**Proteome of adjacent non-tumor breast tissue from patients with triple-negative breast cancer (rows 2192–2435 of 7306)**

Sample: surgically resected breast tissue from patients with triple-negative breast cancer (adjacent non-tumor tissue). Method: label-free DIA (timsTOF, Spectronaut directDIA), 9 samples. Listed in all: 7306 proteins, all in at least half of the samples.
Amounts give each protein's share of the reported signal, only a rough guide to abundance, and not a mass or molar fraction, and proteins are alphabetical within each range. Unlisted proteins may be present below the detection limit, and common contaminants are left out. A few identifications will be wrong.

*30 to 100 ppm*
A0A0X9V981, MS-A2 light chain variable region
A0A384MDZ8, Alpha-aminoadipic semialdehyde dehydrogenase
A0A5C2FUU0, IGL c771_light_IGKV2D-28_IGKJ5
A0A5C2FXE6, IGL c926_light_IGKV3-20_IGKJ2
A0A5C2FZ59, IGL c2202_light_IGKV3-15_IGKJ2
A0A5C2FZM5, IGL c625_light_IGKV3-11_IGKJ4
A0A5C2G062, IGL c2552_light_IGLV4-69_IGLJ2
A0A5C2G0L3, IGL c1966_light_IGLV3-19_IGLJ2
A0A5C2G3M4, IGL c2037_light_IGKV1D-39_IGKJ1
A0A5C2G561, IGL c3566_light_IGKV4-1_IGKJ2
A0A5C2G7I9, IGL c408_light_IGKV1-5_IGKJ1
A0A5C2G7M0, IGL c2403_light_IGKV3-20_IGKJ1
A0A5C2G7V8, IGH c468_heavy__IGHV4-39_IGHD5-24_IGHJ2
A0A5C2G7W7, IGL c457_light_IGLV6-57_IGLJ2
A0A5C2G7Y5, IGL c130_light_IGKV1D-33_IGKJ2
A0A5C2GAF0, IGH + IGL c182_light_IGKV3-11_IGKJ5
A0A5C2GAL0, IGH + IGL c112_heavy_IGHV3-23_IGHD5-24_IGHJ6
A0A5C2GAT8, IGL c542_light_IGKV1-5_IGKJ1
A0A5C2GBL4, IGH + IGL c8_light_IGLV2-14_IGLJ3
A0A5C2GCA5, IGL c213_light_IGKV3D-20_IGKJ4
A0A5C2GCB3, IGL c223_light_IGKV1-27_IGKJ4
A0A5C2GEW9, IG c1133_heavy_IGHV3-33_IGHD3-3_IGHJ6
A0A5C2GF13, IG c531_heavy_IGHV3-7_IGHD4-23_IGHJ4
A0A5C2GG16, IG c375_heavy_IGHV1-3_IGHD2-8_IGHJ4
A0A5C2GGH7, IG c408_heavy_IGHV3-33_IGHD3-22_IGHJ6
A0A5C2GHC2, IG c308_heavy_IGHV3-33_IGHD3-3_IGHJ4
A0A5C2GI16, IGH + IGL c395_heavy_IGHV3-15_IGHD4-17_IGHJ4
A0A5C2GJR6, IG c1143_heavy_IGHV3-23_IGHD1-26_IGHJ6
A0A5C2GLN6, IG c455_heavy_IGHV1-18_IGHD5-18_IGHJ2
A0A5C2GP13, IG c38_heavy_IGHV3-74_IGHD2-15_IGHJ4
A0A5C2GPH1, IG c584_heavy_IGHV1-18_IGHD3-10_IGHJ4
A0A5C2GQV6, IG c920_heavy_IGHV3-74_IGHD7-27_IGHJ2
A0A5C2GR38, IG c1184_heavy_IGHV3-66_IGHD3-22_IGHJ3
A0A5C2GRN7, IG c1553_heavy_IGHV3-7_IGHD3-16_IGHJ5
A0A5C2GU13, IG c891_light_IGKV3-15_IGKJ4
A0A5C2GVU8, IG c677_heavy_IGHV5-51_IGHD3-22_IGHJ4
A0A5C2GXC2, IG c1247_heavy_IGHV1-69_IGHD1-1_IGHJ6
A0A7S5C0M2, IGH c1130_heavy_IGHV3-43_IGHD3-22_IGHJ4
A0A7S5C3N7, IGH c1135_heavy_IGHV5-51_IGHD2-21_IGHJ3
A0A7S5C6W7, IGH c3325_heavy_IGHV1-18_IGHD3-10_IGHJ4
A0A7S5EU81, IGH c1741_heavy_IGHV3-23_IGHD3-10_IGHJ3
A0A7S5EX40, IGH c1173_heavy_IGHV3-49_IGHD1-1_IGHJ6
ABCA8, ABC-type organic anion transporter ABCA8
ABCF1, ATP-binding cassette sub-family F member 1
ABI1, Abl interactor 1
ACP2, Lysosomal acid phosphatase
ADAM10, Disintegrin and metalloproteinase domain-containing protein 10
ADSS2, Adenylosuccinate synthetase isozyme 2
ALDH18A1, Delta-1-pyrroline-5-carboxylate synthase
ALDH5A1, Succinate-semialdehyde dehydrogenase, mitochondrial
ALOX5AP, Arachidonate 5-lipoxygenase-activating protein
AMDHD2, N-acetylglucosamine-6-phosphate deacetylase
ANK3, Ankyrin 3
AP1G1, AP-1 complex subunit gamma-1
ASL, Argininosuccinate lyase
ATP6V0A1, V-type proton ATPase 116 kDa subunit a 1
B4DLN1, Mitochondrial dicarboxylate carrier
B4DRV4, cDNA FLJ55667, highly similar to Secreted protein acidic and rich in cysteine
B4E2F9, cDNA FLJ57038, highly similar to Filamin-A
B4E2S3, cDNA FLJ56561
BABAM2, BRISC and BRCA1-A complex member 2
BACH1, Transcription regulator protein BACH1
BAG6, Large proline-rich protein BAG6
BAZ1A, Bromodomain adjacent to zinc finger domain protein 1A
BCL2L13, Bcl-2-like protein 13
BDH1, D-beta-hydroxybutyrate dehydrogenase, mitochondrial
BPNT1, 3'(2'),5'-bisphosphate nucleotidase 1
BRK1, Protein BRICK1
BROX, BRO1 domain-containing protein BROX
C11orf68, UPF0696 protein C11orf68
C14orf159, D-glutamate cyclase, mitochondrial
CAPRIN1, Caprin-1
CASK, Peripheral plasma membrane protein CASK
CD2AP, CD2-associated protein
CD55, Complement decay-accelerating factor
CMAS, N-acylneuraminate cytidylyltransferase
COL17A1, Collagen alpha-1(XVII) chain
COL21A1, Collagen alpha-1(XXI) chain
COX7C, Cytochrome c oxidase subunit 7C, mitochondrial
CPOX, Oxygen-dependent coproporphyrinogen-III oxidase, mitochondrial
CPSF6, Cleavage and polyadenylation specificity factor subunit 6
CRABP1, Cellular retinoic acid-binding protein 1
CRAT, Carnitine O-acetyltransferase
CSAD, Cysteine sulfinic acid decarboxylase
CTSZ, Cathepsin Z
CTTN, Src substrate cortactin
CZIB, CXXC motif containing zinc binding protein
DAZAP1, DAZ-associated protein 1
DBT, Lipoamide acyltransferase component of branched-chain alpha-keto acid dehydrogenase complex, mitochondrial
DCLK1, Serine/threonine-protein kinase DCLK1
DCTN4, Dynactin subunit 4
DDRGK1, DDRGK domain-containing protein 1
DDX42, ATP-dependent RNA helicase DDX42
DEK, Protein DEK
DNAJB1, DnaJ homolog subfamily B member 1
DNM3, Dynamin-3
DR1, Protein Dr1
DUSP23, Dual specificity protein phosphatase 23
EGFR, Epidermal growth factor receptor
EIF1, Eukaryotic translation initiation factor 1
EIF2AK2, Interferon-induced, double-stranded RNA-activated protein kinase
EIF3J, Eukaryotic translation initiation factor 3 subunit J
EIF4G2, Eukaryotic translation initiation factor 4 gamma 2
ELMO2, Engulfment and cell motility protein 2
EMC1, ER membrane protein complex subunit 1
ENO3, Beta-enolase
EPS15L1, Epidermal growth factor receptor substrate 15-like 1
ERO1A, ERO1-like protein alpha
ETFDH, Electron transfer flavoprotein-ubiquinone oxidoreductase, mitochondrial
EXOC2, Exocyst complex component 2
FABP3, Fatty acid-binding protein, heart
FAM3C, Protein FAM3C
FAM98B, Protein FAM98B
FAU, Ubiquitin-like FUBI-ribosomal protein eS30 fusion protein
FBXO3, F-box only protein 3
FHL2, Four and a half LIM domains protein 2
FKBP11, Peptidyl-prolyl cis-trans isomerase FKBP11
GATD1, Glutamine amidotransferase-like class 1 domain-containing protein 1
GBP2, Guanylate-binding protein 2
GLTP, Glycolipid transfer protein
GLYAT, Glycine N-acyltransferase
GMPR2, GMP reductase 2
GPT, Alanine aminotransferase 1
GYS1, Glycogen [starch] synthase, muscle
HDHD2, Haloacid dehalogenase-like hydrolase domain-containing protein 2
HDHD3, Haloacid dehalogenase-like hydrolase domain-containing protein 3
HEL-S-95n, Sorbitol dehydrogenase
HERC4, Probable E3 ubiquitin-protein ligase HERC4
HMGB1, High mobility group protein B1
HNRNPH2, Heterogeneous nuclear ribonucleoprotein H2
IDE, Insulin-degrading enzyme
IGF2R, Cation-independent mannose-6-phosphate receptor
IGHV4-39, IGHV4-39 protein
INPP1, Inositol polyphosphate 1-phosphatase
ITGA2, Integrin alpha-2
ITGAM, Integrin alpha-M
ITGB2, Integrin beta-2
KYAT3, Kynurenine--oxoglutarate transaminase 3
L3HYPDH, Trans-3-hydroxy-L-proline dehydratase
LAMB3, Laminin subunit beta-3
LAMC3, Laminin subunit gamma-3
LAMTOR2, Ragulator complex protein LAMTOR2
LHPP, Phospholysine phosphohistidine inorganic pyrophosphate phosphatase
LIMA1, LIM domain and actin-binding protein 1
LRRC57, Leucine-rich repeat-containing protein 57
LSM2, U6 snRNA-associated Sm-like protein LSm2
LXN, Latexin
LYPLAL1, Lysophospholipase-like protein 1
MAP1LC3B2/MAP1LC3B, Microtubule-associated protein 1 light chain 3 beta 2
MBNL1, Muscleblind-like protein 1
MCCC1, Methylcrotonoyl-CoA carboxylase subunit alpha, mitochondrial
ME2, NAD-dependent malic enzyme, mitochondrial
MGP, Matrix Gla protein
MTA2, Metastasis-associated protein MTA2
MYO1B, Unconventional myosin-Ib
NAGA, Alpha-N-acetylgalactosaminidase
NAXD, ATP-dependent (S)-NAD(P)H-hydrate dehydratase
NDUFA12, NADH dehydrogenase [ubiquinone] 1 alpha subcomplex subunit 12
NDUFA3, NADH dehydrogenase [ubiquinone] 1 alpha subcomplex subunit 3
NDUFB10, NADH dehydrogenase [ubiquinone] 1 beta subcomplex subunit 10
NFIB, Nuclear factor 1 B-type
NLRX1, NLR family member X1
NPC2, NPC intracellular cholesterol transporter 2
NPEPL1, Probable aminopeptidase NPEPL1
NRM, Nurim
NUP62, Nuclear pore glycoprotein p62
NUP93, Nuclear pore complex protein Nup93
P3H1, Prolyl 3-hydroxylase 1
PAIP1, Polyadenylate-binding protein-interacting protein 1
PDE12, 2',5'-phosphodiesterase 12
PDGFRB, Platelet-derived growth factor receptor beta
PGM3, Phosphoacetylglucosamine mutase
PHLDB1, Pleckstrin homology-like domain family B member 1
PIGK, GPI-anchor transamidase
PIP4K2A, Phosphatidylinositol 5-phosphate 4-kinase type-2 alpha
PLXNB2, Plexin-B2
PMVK, Phosphomevalonate kinase
POLR2C, DNA-directed RNA polymerase II subunit RPB3
PPCS, Phosphopantothenate--cysteine ligase
PPFIBP1, Liprin-beta-1
PPM1G, Protein phosphatase 1G
PPP1R12A, Protein phosphatase 1 regulatory subunit 12A
PRPSAP2, Phosphoribosyl pyrophosphate synthase-associated protein 2
PSMB5, Proteasome subunit beta type-5
PSMB8, Proteasome subunit beta type-8
PSMD10, 26S proteasome non-ATPase regulatory subunit 10
PSMF1, Proteasome inhibitor PI31 subunit
PSPC1, Paraspeckle component 1
PTK2, Focal adhesion kinase 1
PTK7, Inactive tyrosine-protein kinase 7
PTPN1, Tyrosine-protein phosphatase non-receptor type 1
PTPN6, Tyrosine-protein phosphatase non-receptor type 6
PTPRA, Receptor-type tyrosine-protein phosphatase alpha
RAB22A, Ras-related protein Rab-22A
RAB27B, Ras-related protein Rab-27B
RBM12, RNA-binding protein 12
RBPMS, RNA-binding protein with multiple splicing
REEP5, Receptor expression-enhancing protein 5
RHOT1, Ras homolog family member T1
ROCK2, Rho-associated protein kinase 2
RP2, Protein XRP2
RPE, Ribulose-phosphate 3-epimerase
RTCA, RNA 3'-terminal phosphate cyclase
SCFD1, Sec1 family domain-containing protein 1
SDCBP, Syntenin-1
SELENOF, Selenoprotein F
SELENOP, Selenoprotein P
SERBP1, SERPINE1 mRNA-binding protein 1
SFRP2, Secreted frizzled-related protein 2
SH3GL1, Endophilin-A2
SKIC8, Superkiller complex protein 8
SLK, STE20-like serine/threonine-protein kinase
SMARCE1, SWI/SNF-related matrix-associated actin-dependent regulator of chromatin subfamily E member 1
SMC1A, Structural maintenance of chromosomes protein 1A
SNAP23, Synaptosomal-associated protein 23
SNCA, Alpha-synuclein
SP140L, Nuclear body protein SP140-like protein
SYNE3, Nesprin-3
SYP, Synaptophysin
TBC1D17, TBC1 domain family member 17
TBCA, Tubulin-specific chaperone A
TBCB, Tubulin-folding cofactor B
THEM6, Protein THEM6
TIMM50, Mitochondrial import inner membrane translocase subunit TIM50
TM9SF2, Transmembrane 9 superfamily member 2
TMBIM1, Protein lifeguard 3
TMED7, Transmembrane emp24 domain-containing protein 7
TMX2, Thioredoxin-related transmembrane protein 2
TPP2, Tripeptidyl-peptidase 2
TPPP3, Tubulin polymerization-promoting protein family member 3
TSNAX, Translin-associated protein X
TWF1, Twinfilin-1
UACA, Uveal autoantigen with coiled-coil domains and ankyrin repeats
UAP1L1, UDP-N-acetylhexosamine pyrophosphorylase-like protein 1
UBA3, NEDD8-activating enzyme E1 catalytic subunit
UBE2Z, Ubiquitin-conjugating enzyme E2 Z
UNC45A, Protein unc-45 homolog A
UQCRH, Cytochrome b-c1 complex subunit 6, mitochondrial
VASN, Vasorin
VASP, Vasodilator-stimulated phosphoprotein
VAV3, Vav guanine nucleotide exchange factor 3
VBP1, Prefoldin subunit 3
VMA21, Vacuolar ATPase assembly integral membrane protein VMA21
VPS4B, Vacuolar protein sorting-associated protein 4B